**Lipids of human superior frontal grey matter from neurologically normal donors (positive-ion LC-MS) (rows 1–193 of 387)**

Postmortem superior frontal grey matter from age-matched, neurologically normal donors was homogenised and extracted with MTBE/methanol. Lipids were profiled by reversed-phase LC-MS/MS in positive ion mode and quantified against class-specific internal standards. These donors served as controls for a study of familial frontotemporal dementia.

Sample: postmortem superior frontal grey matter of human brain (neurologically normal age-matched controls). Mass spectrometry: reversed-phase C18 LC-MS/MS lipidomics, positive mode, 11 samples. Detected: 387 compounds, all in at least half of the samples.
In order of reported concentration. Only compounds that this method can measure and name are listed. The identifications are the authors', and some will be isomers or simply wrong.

PC 34:1; PC 16:0_16:0; PE P-18:0_22:6; PC 36:1; SM 18:1;O2/18:0; PE P-18:0_20:4; PE P-18:1_22:3; PE P-18:0_22:4; PE P-18:1_22:4; PE P-18:0_22:5; PC 34:0; PE P-18:1_20:5; PC 38:4; PC 18:1_18:1; PE P-18:1_18:1; PC 36:4; PC 32:1; PE P-18:1_20:4; PE P-16:0_22:4; PE P-18:1_22:6; PC 34:2; Hex2Cer 18:1;O2/18:0; PE P-16:0_18:1; SM 38:1;O2; HexCer 18:1;O2/24:2; PC 38:6; HexCer 18:2;O2/24:0;O; PC 15:0_20:4.
PE P-18:0_18:1; PE P-16:0_20:1; PC 36:3; HexCer 43:4;O3; PC 30:0; HexCer 18:1;O2/24:0;O; PC 22:5_13:0; PC 18:0_22:6; HexCer 18:2;O2/24:6; PE P-20:3_22:4; PC 16:0_18:3; PC 15:0_22:4; TG 16:0_17:0_18:1; PC 38:5; PE P-16:0_20:4; PC 17:0_18:1; DG 16:0_18:2; SM 18:1;O2/20:3; SM 20:1;O2/14:0; HexCer 18:1;O2/23:0;O; PC 15:0_16:0; PC 35:6; PE P-18:1_20:1; SHexCer 18:1;O2/18:0; PC 17:1_16:0; Hex2Cer 18:1;O2/24:1; Hex2Cer 20:1;O2/18:0; PC O-34:1.
PC 18:0_18:3; PE P-18:1_20:2; SHexCer 18:1;O2/24:1; HexCer 18:1;O2/26:2; HexCer 19:2;O2/25:0;O; HexCer 18:1;O2/25:2; PC 40:7; SM 18:2;O2/18:0; HexCer 18:2;O2/18:2; HexCer 18:2;O2/25:0;O; PC 18:0_20:3; CE 18:2; SM 18:1;O2/22:3; PC 15:0_18:1; PC 33:2; PC 15:0_22:5; HexCer 18:1;O2/22:0;O; PC 33:0; PC 18:4_16:0; HexCer 18:1;O2/25:0;O; CE 20:4; PC 18:1_13:0; TG 16:0_16:0_16:0; TG 16:0_18:1_18:2; DG 16:0_18:0; TG 18:1_18:1_18:2; LPC 16:0; TG 16:0_16:0_18:0.
PC 18:0_20:2; HexCer 18:0;O2/26:6; SHexCer 18:2;O2/24:0;O; SM 36:0;O2; DG 18:0_20:4; DG 18:0_18:0; PE 18:0p_20:1; SHexCer 36:0;O2; HexCer 18:0;O3/24:1; PC 16:0_20:5; PC 16:0_22:5; SHexCer 18:1;O2/24:0;O; PE P-18:1_16:1; PC O-40:3; LPC 18:1; HexCer 46:4;O3; PE P-18:1_18:2; PE P-20:1_22:4; CE 18:1; TG 15:0_16:0_16:0; TG 14:0_16:0_16:0; PC 18:3_22:6; SHexCer 18:1;O2/25:1; PC 20:3_20:4; PC O-16:0_16:0; SM 32:4;O2; Hex2Cer 18:1;O2/25:1; CE 0:0.
PC 18:1_20:3; PC 18:0_13:0; TG 16:0_16:1_18:1; TG 16:0_16:0_18:1; TG 16:0_18:2_18:2; PE P-18:1_22:5; HexCer 18:2;O2/24:1; TG 16:0_8:0_12:0; Hex2Cer 18:1;O2/26:1; PC 15:0_20:3; PE P-20:0_22:4; PE P-18:1_17:0; DG 16:0_16:0; TG 18:1_18:2_18:2; TG 14:0_16:0_18:1; SM 18:1;O2/22:0; PC O-16:2_18:0; HexCer 18:2;O2/24:2; SHexCer 18:1;O2/26:1; HexCer 18:1;O2/24:3; PC 18:1_14:2; PC 20:3_22:6; TG 10:0_12:0_12:0; SM 38:2;O2; TG 18:2_18:2_18:2; PC O-34:0; TG 16:0_16:0_17:0; TG 12:0_12:0_14:0.
DG 16:0_18:1; SHexCer 44:2;O2;O; PC 18:0_22:5; PC 18:2_13:0; PC O-16:1_16:0; PC O-44:6; SHexCer 18:1;O2/24:2; CE 22:6; LPC 18:0; PC 17:1_18:1; TG 8:0_12:0_12:0; PE P-18:1_22:1; SM 18:2;O2/18:2; HexCer 18:1;O2/24:4; TG 18:0_18:0_18:1; SHexCer 18:1;O2/23:0;O; HexCer 18:1;O2/26:0;O; PC 20:4_20:4; TG 14:0_15:0_16:0; TG 15:0_16:0_16:1; SM 35:1;O2; TG 14:0_14:0_16:0; SM 18:1;O2/24:2; SHexCer 19:2;O2/24:0;O; SM 37:1;O2; TG 16:0_16:0_17:1; TG 18:1_18:1_18:1; TG 16:0_16:1_16:1.
SM 20:0;O2/18:0; SM 34:0;O2; TG 16:0_18:1_18:1; PC 18:0_18:0; PC O-18:3_18:1; TG 14:0_16:0_16:1; HexCer 18:1;O2/18:1; DG 18:0_18:1; TG 12:0_14:0_14:0; HexCer 18:1;O2/18:0;O; HexCer 18:2;O2/23:0;O; PC O-36:3; TG 16:1_16:1_17:0; CE 24:5; PC O-36:5; PE P-16:0_16:1; HexCer 18:2;O2/23:1; TG 12:0_14:0_16:0; SHexCer 18:2;O2/24:1; SHexCer 18:1;O2/25:0;O; SM 40:2;O2; CE 22:5; PE P-18:1_17:1; HexCer 18:2;O2/22:1; PC O-16:1_20:3.

Phosphatidylcholines such as PC 34:1 and PC 16:0_16:0 lead the list, followed by ethanolamine plasmalogens carrying polyunsaturated chains such as 22:6 and 20:4, as expected for neuronal membranes. Free cholesterol (CE 0:0) ranks far below its known abundance in brain and is poorly captured by this method.